## Cacna1d, Voltage-dependent L-type calcium channel subunit alpha-1D, Mus musculus

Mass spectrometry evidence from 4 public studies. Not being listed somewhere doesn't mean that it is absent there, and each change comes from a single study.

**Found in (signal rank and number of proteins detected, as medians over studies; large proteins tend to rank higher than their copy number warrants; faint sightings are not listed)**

* cortical GFP-negative cells	#2300 of 4700 (1 study)
* striatum	#3200 of 7800 (1 study)
* cortical neurons	#2800 of 6000 (1 study)

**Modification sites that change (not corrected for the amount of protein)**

* S1951 phosphorylation (Q99246): TrkC D240A;D242A knock-in vs wild type [cortex of 4-6 week-old mice]: 1.3x lower (n=4)